**Tubulin gamma-1 chain (gammaTub23C), Drosophila melanogaster**

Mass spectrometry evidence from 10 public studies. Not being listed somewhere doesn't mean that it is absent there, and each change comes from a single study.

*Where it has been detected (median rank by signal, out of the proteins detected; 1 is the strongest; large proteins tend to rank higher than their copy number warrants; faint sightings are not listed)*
S2R+ cells	rank 1500 of 4200 (1 study)
preblastoderm embryo extract	rank 1200 of 2500 (1 study)
S2 cells (Drosophila melanogaster with Cricket paralysis virus)	rank 890 of 1400 (1 study)
S2 cells	rank 940 of 1400 (1 study)
testis	rank 2500 of 5700 (1 study)
prepupa	rank 3000 of 6900 (1 study)
head	rank 3200 of 5800 (2 studies, 2900 to 3600)

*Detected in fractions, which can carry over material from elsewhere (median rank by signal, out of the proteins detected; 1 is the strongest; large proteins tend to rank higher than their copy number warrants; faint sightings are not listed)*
Kc167 cells, nucleus	rank 290 of 3600 (1 study)
S2 cells, lipid droplets	rank 870 of 4100 (1 study)

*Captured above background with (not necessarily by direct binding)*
Shu-FLAG pull-down vs luciferase-FLAG pull-down — anti-FLAG pull-downs from Drosophila melanogaster OSCs expressing Shu-FLAG vs anti-FLAG pull-downs from Drosophila melanogaster OSCs expressing luciferase-FLAG — 7.3x (n=3)